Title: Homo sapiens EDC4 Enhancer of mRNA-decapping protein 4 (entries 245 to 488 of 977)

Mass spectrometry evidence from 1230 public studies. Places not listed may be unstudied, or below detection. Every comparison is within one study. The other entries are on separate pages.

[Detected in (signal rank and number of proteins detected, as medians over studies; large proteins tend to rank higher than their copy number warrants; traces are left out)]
- LNCaP AI cells  no. 1200 of 6700 (1 study)
- KMS-34 cells  no. 1000 of 4700 (1 study)
- H460 cells  no. 1000 of 4800 (2 studies, 960 to 1100)
- A549-hACE2 cells  no. 1200 of 6700 (1 study)
- OCI-AML2 cells  no. 1100 of 5200 (2 studies, 960 to 1200)
- HL-60 cells  no. 1000 of 4600 (6 studies, 320 to 1900)
- SU-DIPGXIII cells  no. 780 of 2600 (1 study)
- NLF cells  no. 910 of 3600 (1 study)
- SD-1 cells  no. 1200 of 5700 (1 study)
- LM2 cells  no. 1300 of 7400 (1 study)
- MNT-1 cells  no. 1200 of 5800 (2 studies, 650 to 1700)
- cancer-associated fibroblasts  no. 1300 of 6700 (2 studies, 890 to 1600)
- tonsil  no. 1100 of 5000 (1 study)
- 2102Ep cells  no. 870 of 3200 (1 study)
- GAMG cells  no. 1300 of 7000 (2 studies, 1200 to 1400)
- MOLT-16 cells  no. 900 of 3400 (1 study)
- Huh7 cells  no. 1300 of 7000 (12 studies, middle half 960 to 1600)
- ARPE-19 cells  no. 1300 of 6600 (2 studies, 1200 to 1300)
- conventional CD4+ T cells  no. 850 of 3000 (1 study)
- SK-MEL-239 cells  no. 1100 of 4700 (1 study)
- KM12SM cells  no. 1300 of 6700 (1 study)
- Calu-3 cells (Homo sapiens with Severe acute respiratory syndrome coronavirus 2)  no. 1300 of 7400 (4 studies, 820 to 1900)
- memory T cells  no. 1200 of 5500 (1 study)
- SK-N-BE(2) cells  no. 1300 of 6600 (2 studies, 950 to 1600)
- SW480 cells  no. 1300 of 6500 (9 studies, middle half 820 to 1600)
- HAP1 cells  no. 1300 of 7000 (12 studies, middle half 1200 to 1500)
- SH-SY5Y cells  no. 1300 of 7100 (16 studies, middle half 920 to 1600)
- hESC-derived organoids  no. 1300 of 7200 (1 study)
- NBL-S cells  no. 990 of 3900 (1 study)
- IMR-90 cells  no. 1400 of 7500 (1 study)
- C1R cells  no. 750 of 2200 (1 study)
- Caki-1 cells  no. 920 of 3400 (1 study)
- regulatory T cells  no. 880 of 3100 (1 study)
- THP-1 cells  no. 1100 of 4400 (19 studies, middle half 670 to 1400)
- PeTa cells  no. 970 of 3700 (1 study)
- KM12 cells  no. 1200 of 5500 (2 studies, 760 to 1600)
- AC16 cells (Homo sapiens with Severe acute respiratory syndrome coronavirus 2)  no. 1100 of 4400 (1 study)
- Ewing sarcoma xenograft tumors (Homo sapiens with Mus musculus)  no. 1200 of 5600 (1 study)
- A549 cells (Homo sapiens with Severe acute respiratory syndrome coronavirus 2)  no. 1000 of 4100 (4 studies, 360 to 1800)
- peripheral blood AML blasts  no. 1200 of 5500 (1 study)
- induced hepatocytes  no. 1200 of 5900 (1 study)
- iPSC-derived myoblasts  no. 1200 of 5700 (1 study)
- dermal microvascular endothelial cells  no. 1300 of 6700 (2 studies, 910 to 1700)
- stem cell-derived cerebral organoids  no. 1200 of 5600 (1 study)
- trophoblast stem cells  no. 1200 of 5200 (2 studies, 990 to 1300)
- MEG-01 cells  no. 1400 of 7300 (2 studies, 1300 to 1500)
- SiHa cells  no. 620 of 1400 (1 study)
- KM12L4a cells  no. 1200 of 5600 (1 study)
- CD4+CCR6+ T cells  no. 1100 of 5000 (1 study)
- neural stem cells  no. 1500 of 8400 (2 studies, 1300 to 1700)
- U2OS cells  no. 1200 of 5000 (19 studies, middle half 920 to 1500)
- A431 cells  no. 1500 of 8000 (2 studies, 1200 to 1700)
- dental pulp stem cells  no. 1100 of 4400 (1 study)
- NCI-H292 cells  no. 1300 of 6000 (1 study)
- AGS cells  no. 1200 of 5300 (3 studies, 900 to 2100)
- naive T cells  no. 1200 of 5400 (1 study)
- Calu-3 cells  no. 1400 of 7400 (2 studies, 1100 to 1700)
- 22Rv1 cells  no. 1200 of 5100 (9 studies, middle half 940 to 1500)
- HFF-1 cells  no. 1100 of 4700 (4 studies, 1100 to 1900)
- MO3.13 cells  no. 740 of 2000 (3 studies, 690 to 790)
- BE(2)-C cells  no. 1200 of 5400 (2 studies, 790 to 1700)
- pancreatic neuroendocrine neoplasm  no. 1400 of 7000 (1 study)
- brain microvascular endothelial cells  no. 1200 of 4900 (5 studies, 1100 to 1700)
- peripheral blood mononuclear cells  no. 1300 of 6100 (4 studies, 850 to 2700)
- MV4-11 cells  no. 1300 of 6300 (6 studies, 1000 to 1800)
- iPSC-derived cardioids  no. 1100 of 4600 (1 study)
- glioma stem cells  no. 1400 of 7000 (3 studies, 1300 to 1500)
- EGI-1 cells  no. 1300 of 5800 (1 study)
- UPMD2 cells  no. 960 of 3200 (1 study)
- ACHN cells  no. 1000 of 3400 (1 study)
- Huh7 xenograft tumor (Homo sapiens with Mus musculus)  no. 1100 of 4400 (1 study)
- HaCaT cells  no. 1100 of 3900 (7 studies, 770 to 1200)
- induced regulatory T cells  no. 1000 of 3500 (1 study)
- Ramos cells  no. 1200 of 4500 (5 studies, 760 to 1300)
- VL-17A cells  no. 1300 of 6100 (1 study)
- iPSC-derived neurons  no. 1400 of 6800 (6 studies, 690 to 2400)
- glioblastoma cells  no. 1400 of 6400 (5 studies, 880 to 2000)
- gingival fibroblasts (Homo sapiens with Human alphaherpesvirus 1)  no. 1200 of 5200 (1 study)
- trophectoderm stem cells  no. 950 of 3000 (1 study)
- Ishikawa cells  no. 1300 of 5400 (2 studies, 1000 to 1500)
- imBMEP-A cells  no. 1000 of 3500 (1 study)
- cortical organoids  no. 1200 of 4900 (4 studies, 650 to 1300)
- SW48 cells  no. 1000 of 3400 (1 study)
- cytotrophoblast progenitor cells  no. 940 of 2900 (1 study)
- JHOC-5 cells  no. 1400 of 6900 (2 studies, 1300 to 1600)
- T24 cells  no. 1200 of 4400 (4 studies, 620 to 1600)
- liver sinusoidal endothelial cells  no. 1500 of 6800 (1 study)
- THP-1 macrophages  no. 1200 of 4800 (8 studies, middle half 1000 to 1700)
- NCI-H1650 cells  no. 1000 of 3300 (1 study)
- tumor pericytes  no. 1300 of 5600 (1 study)
- WPMY-1 cells  no. 980 of 3100 (1 study)
- iPSC-derived retinal pigment epithelium  no. 1500 of 7600 (1 study)
- SK-N-SH cells (Homo sapiens with West Nile virus)  no. 1000 of 3200 (1 study)
- HepG2 cells  no. 1400 of 6000 (20 studies, middle half 1100 to 1700)
- QH cells  no. 1100 of 3500 (1 study)
- SW1463 cells  no. 1700 of 8600 (1 study)
- KG-1a cells  no. 1400 of 6000 (1 study)
- SCC61 cells  no. 1000 of 3300 (1 study)
- CD3+ T cells  no. 1000 of 3100 (1 study)
- SK-HEP-1 cells  no. 1100 of 3600 (1 study)
- hepatic stellate cells  no. 1400 of 6400 (1 study)
- T cells  no. 1100 of 4000 (5 studies, 860 to 1500)
- skeletal muscle fibers  no. 960 of 2800 (2 studies, 870 to 1100)
- low-grade serous ovarian cancer cells  no. 1100 of 3400 (1 study)
- ECRF24 cells  no. 1100 of 3300 (1 study)
- SEM cells  no. 1600 of 8100 (1 study)
- granulosa cells  no. 1200 of 4600 (3 studies, 780 to 2300)
- OVCAR-3 cells  no. 1600 of 7300 (3 studies, 1200 to 1900)
- SNU-387 cells  no. 1500 of 6300 (2 studies, 720 to 2200)
- H1792 cells  no. 1000 of 2900 (1 study)
- SQ20B cells  no. 1100 of 3200 (1 study)
- JSQ-3 cells  no. 1100 of 3300 (1 study)
- head and neck squamous cell carcinoma tumor  no. 1800 of 9200 (1 study)
- enteroids  no. 1500 of 6300 (1 study)
- CD34+ bone marrow cells  no. 1200 of 4100 (1 study)
- DU145 cells  no. 1500 of 6200 (2 studies, 980 to 2000)
- neural stem cell spheroids  no. 960 of 2600 (1 study)
- EBC-1 cells  no. 1300 of 5000 (2 studies, 970 to 1700)
- SK-N-SH cells  no. 1100 of 3300 (1 study)
- differentiated neural progenitor cells  no. 1400 of 5900 (1 study)
- CD8+ CAR-T cells  no. 1500 of 6400 (1 study)
- SK-N-SH cells (Homo sapiens with Japanese encephalitis virus)  no. 1100 of 3200 (1 study)
- A431/CCKBR cells  no. 1100 of 3500 (1 study)
- HT-29 cells  no. 1600 of 7500 (5 studies, 870 to 1800)
- neural progenitor cells  no. 1500 of 6500 (4 studies, 1100 to 2300)
- T47D cells  no. 1200 of 4300 (8 studies, middle half 900 to 1500)
- QBI-293 cells  no. 1600 of 7000 (1 study)
- BxPC-3 cells  no. 1100 of 3300 (3 studies, 1100 to 1200)
- HPB-ALL cells  no. 1100 of 3200 (1 study)
- hematopoietic stem cells  no. 1100 of 3500 (1 study)
- AsPC-1 cells  no. 1400 of 5300 (2 studies)
- A549 cells  no. 1500 of 6300 (27 studies, middle half 1100 to 1800)
- IGROV1 cells  no. 1400 of 5200 (1 study)
- KGN cells  no. 1200 of 4100 (3 studies, 1200 to 2100)
- H441 cells  no. 1700 of 7700 (2 studies, 1500 to 1900)
- keratinocytes  no. 1300 of 4200 (5 studies, 570 to 2900)
- cholangiocytes  no. 1700 of 7500 (1 study)
- ME-1 cells  no. 1500 of 5800 (1 study)
- HPNE cells  no. 1400 of 4900 (1 study)
- aortic smooth muscle cells  no. 1400 of 5300 (1 study)
- WM239A cells  no. 1700 of 7200 (1 study)
- RD cells  no. 1700 of 7700 (2 studies, 1300 to 2200)
- patient-derived tumoroids  no. 1600 of 6600 (1 study)
- umbilical vein endothelial cells  no. 1500 of 5600 (4 studies, 1300 to 1800)
- prostate cancer cells  no. 1800 of 8400 (2 studies)
- iPSC-derived podocytes  no. 1200 of 3400 (1 study)
- LNCaP-abl cells  no. 860 of 1900 (1 study)
- intestinal epithelial cell monolayers  no. 1500 of 5500 (1 study)
- 451Lu cells  no. 1300 of 4000 (1 study)
- MOLM-13 cells  no. 1400 of 4800 (4 studies, 930 to 2500)
- GP2d cells  no. 1600 of 6200 (1 study)
- cerebral organoids  no. 1600 of 6100 (7 studies, 800 to 1900)
- meibomian gland carcinoma cells  no. 1200 of 3800 (1 study)
- placenta barrier model  no. 1700 of 7000 (1 study)
- midbrain organoids  no. 1300 of 4400 (2 studies, 1200 to 1500)
- RT-112 cells  no. 1000 of 2600 (2 studies, 940 to 1100)
- HT-1080 cells  no. 1400 of 5000 (5 studies, 890 to 3100)
- organotypic epidermis  no. 1700 of 6700 (1 study)
- SeAx cells  no. 1200 of 3500 (1 study)
- RERF-LC-KJ cells  no. 1200 of 3300 (1 study)
- UMRC-2 cells  no. 1000 of 2400 (1 study)
- differentiated neurons  no. 1200 of 3200 (1 study)
- MRC-5 cells  no. 1400 of 4700 (2 studies, 590 to 2200)
- THP-1 cells (Homo sapiens with Mycobacterium marinum)  no. 1100 of 3100 (1 study)
- Huh7 cells (Homo sapiens with Severe acute respiratory syndrome coronavirus 2)  no. 1600 of 5900 (2 studies, 1100 to 2100)
- Panc-1 cells  no. 1600 of 5900 (7 studies, 1100 to 2100)
- MKN cells  no. 980 of 2200 (1 study)
- LN-229 cells  no. 1100 of 2900 (1 study)
- iPS cells  no. 1300 of 3800 (4 studies, 1200 to 1500)
- ovarian tumor  no. 1800 of 7300 (3 studies, 1400 to 2300)
- hCMEC/D3 cells  no. 1600 of 5500 (2 studies, 1400 to 1700)
- synovial fibroblasts  no. 1600 of 6000 (1 study)
- neuroblastoma cells  no. 1300 of 3800 (1 study)
- MDA-MB-231 cells  no. 1400 of 4600 (36 studies, middle half 1000 to 1800)
- NUGC-4 cells  no. 1000 of 2300 (1 study)
- H1688 cells  no. 980 of 2200 (1 study)
- HPDE cells  no. 1100 of 2500 (1 study)
- SK-MEL-2 cells  no. 1700 of 6600 (1 study)
- bone marrow plasma cells  no. 1400 of 4400 (2 studies)
- frontal lobe  no. 1200 of 3000 (1 study)
- skin tumor  no. 1700 of 6500 (1 study)
- AMO-1 cells  no. 1300 of 3900 (2 studies, 810 to 1900)
- skin fibroblasts  no. 1400 of 4300 (8 studies, middle half 1200 to 2100)
- KM12C cells  no. 1800 of 6800 (1 study)
- stem cell-derived cardiomyocyte aggregates  no. 1300 of 4000 (1 study)
- PC-3 cells  no. 1500 of 5200 (9 studies, middle half 1500 to 1900)
- iPSC-derived microglia  no. 1800 of 6700 (2 studies, 1400 to 2100)
- VCaP cells  no. 1700 of 6300 (2 studies)
- HK-2 cells (Homo sapiens with Severe acute respiratory syndrome coronavirus 2)  no. 1400 of 4300 (1 study)
- pericytes  no. 1800 of 6500 (1 study)
- iPSC-derived dopaminergic neurons  no. 2000 of 8800 (1 study)
- SUP-T1 cells  no. 1100 of 2700 (2 studies, 690 to 1600)
- fibroblasts  no. 1700 of 5700 (6 studies, 520 to 2500)
- glioblastoma stem cells  no. 1300 of 3400 (1 study)
- pancreatic duct-like organoids  no. 1600 of 5200 (2 studies, 1400 to 1700)
- LNCaP cells  no. 1500 of 5000 (8 studies, middle half 1300 to 2000)
- DLD-1 cells  no. 1400 of 3800 (9 studies, middle half 1200 to 1600)
- N/TERT keratinocytes  no. 1500 of 4700 (1 study)
- epithelial cells  no. 1200 of 2900 (1 study)
- bone marrow  no. 1400 of 3800 (2 studies, 1200 to 1600)
- monocytes  no. 1300 of 3400 (2 studies, 1000 to 1600)
- CD8+ T cells  no. 1200 of 2800 (2 studies, 1100 to 1200)
- LS174T cells  no. 1500 of 4700 (2 studies, 1000 to 2000)
- synovial membrane  no. 1900 of 7000 (1 study)
- cultured adipocytes  no. 1700 of 6000 (1 study)
- BT40 cells  no. 1500 of 4600 (1 study)
- Caki-2 cells  no. 1300 of 3300 (1 study)
- MFM223 and MDA-MB-231 cells  no. 1900 of 6900 (1 study)
- H1975 cells  no. 1200 of 3000 (1 study)
- LPS141 cells  no. 1800 of 6600 (1 study)
- AML blasts  no. 1700 of 5800 (2 studies, 1300 to 2200)
- dermal lymphatic endothelial cells  no. 1500 of 4600 (1 study)
- ChiPS4 cells  no. 1400 of 3900 (1 study)
- dentate gyrus  no. 1600 of 4900 (1 study)
- A375R cells  no. 1700 of 5600 (1 study)
- anterior lens capsule  no. 1700 of 5500 (1 study)
- CFPAC-1 cells  no. 1100 of 2300 (1 study)
- pelvis  no. 1700 of 5400 (1 study)
- internal thoracic artery endothelial cells  no. 1200 of 3000 (1 study)
- CD4+ CAR-T cells  no. 1600 of 5100 (1 study)
- chronic lymphocytic leukemia cells  no. 1400 of 3800 (3 studies, 1100 to 1900)
- SK-N-BE(2)-C cells  no. 1600 of 4700 (1 study)
- iPSC-derived astrocytes  no. 1900 of 6800 (4 studies, 1400 to 4400)
- prefrontal cortex  no. 2100 of 8500 (1 study)
- LX-2 cells  no. 2000 of 7300 (2 studies, 1800 to 2100)
- spleen  no. 1300 of 3200 (1 study)
- HPAF-II cells  no. 1200 of 2700 (3 studies, 1200 to 1500)
- B cells  no. 1600 of 4900 (2 studies, 1500 to 1700)
- metastatic pancreatic ductal adenocarcinoma tumor  no. 1900 of 7000 (1 study)
- HK-2 cells  no. 1600 of 4600 (2 studies, 1100 to 2000)
- lung tumor  no. 1600 of 4700 (5 studies, 980 to 2600)
- ERα-CALUX cells  no. 1600 of 4700 (1 study)
- pericytes (Homo sapiens with Human immunodeficiency virus 1 with Severe acute respiratory syndrome coronavirus 2)  no. 1900 of 6500 (1 study)
- mature monocyte-derived dendritic cells (Homo sapiens with human herpesvirus 1)  no. 1400 of 3800 (1 study)
- DAOY cells  no. 1800 of 5900 (2 studies, 1500 to 2000)
- endothelial colony forming cells  no. 2100 of 8300 (1 study)
- choroid plexus organoids  no. 1900 of 6300 (1 study)
- brain endothelial cells  no. 2200 of 8500 (1 study)
- MCF10A cells  no. 1600 of 4500 (10 studies, middle half 1100 to 1700)
- ovarian carcinoma  no. 1600 of 4400 (1 study)
- AC16 cells  no. 1900 of 6500 (2 studies, 1000 to 2800)
- NCI-H660 cells  no. 2300 of 9500 (1 study)
- NCM460 cells  no. 860 of 1300 (1 study)
- BEAS-2B cells  no. 1700 of 5200 (2 studies, 1600 to 1800)